# Cavia porcellus Atp5po – Uncharacterized protein [A0A286Y526]

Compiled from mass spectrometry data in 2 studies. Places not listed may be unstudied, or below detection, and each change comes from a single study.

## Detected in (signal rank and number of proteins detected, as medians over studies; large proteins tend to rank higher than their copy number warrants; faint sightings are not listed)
cochlea; no. 150 of 1300 (1 study)
sclera; no. 1200 of 6100 (1 study)
retina; no. 1300 of 6600 (1 study)
choroid; no. 1700 of 6700 (1 study)